## l(1)G0320 Translocon-associated protein subunit alpha, Drosophila melanogaster

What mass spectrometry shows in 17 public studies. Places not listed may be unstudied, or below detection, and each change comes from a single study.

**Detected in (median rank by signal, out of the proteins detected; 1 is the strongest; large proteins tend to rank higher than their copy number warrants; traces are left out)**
larva	rank 430 of 5100 (2 studies, 260 to 600)
prepupa	rank 750 of 6900 (1 study)
midgut	rank 450 of 2400 (1 study)
flight muscle	rank 570 of 2200 (1 study)
S2R+ cells	rank 1000 of 4200 (1 study)
embryo	rank 680 of 1600 (1 study)
whole body	rank 1000 of 3100 (3 studies, 930 to 2700)
testis	rank 1900 of 5700 (1 study)
head	rank 2300 of 5800 (2 studies, 1200 to 3500)

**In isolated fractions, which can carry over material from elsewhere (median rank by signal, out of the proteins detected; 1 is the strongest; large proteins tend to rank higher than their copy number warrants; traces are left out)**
L2-4 cells, final pellet	rank 120 of 3300 (1 study)
L2-4 cells, chromatin	rank 190 of 3400 (1 study)
L2-4 cells, membranes	rank 210 of 3900 (1 study)
L2-4 cells, soluble nuclear extract	rank 210 of 3800 (1 study)
embryo, nucleus	rank 310 of 3600 (1 study)
S2 cells, lipid droplets	rank 500 of 4100 (1 study)
Kc167 cells, nucleus	rank 580 of 3600 (1 study)
L2-4 cells, cytoplasm	rank 600 of 3300 (1 study)

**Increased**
salm knockdown vs wild type, in indirect flight muscles of adult Drosophila melanogaster: 4x (n=2)

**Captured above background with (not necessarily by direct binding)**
Golgi Mgat2-TurboID vs cytosolic V5-TurboID labeling, in NeutrAvidin pull-downs of biotinylated proteins from fat body of Drosophila melanogaster larvae 6 h after wing imaginal disc ablation: 5.9x (n=3)
ER BirA*G3-ER vs cytosolic V5-TurboID labeling, in NeutrAvidin pull-downs of biotinylated proteins from fat body of Drosophila melanogaster larvae 6 h after wing imaginal disc ablation: 8.3x (n=3)
Golgi Mgat2-TurboID vs lacZ without TurboID, in NeutrAvidin pull-downs of biotinylated proteins from fat body of Drosophila melanogaster larvae 6 h after wing imaginal disc ablation: 7.2x (n=3)
Golgi Mgat2-TurboID vs cytosolic V5-TurboID labeling, in NeutrAvidin pull-downs of biotinylated proteins from fat body of Drosophila melanogaster larvae 0 h after wing imaginal disc ablation: 32x (n=3); this study has 2 more such comparisons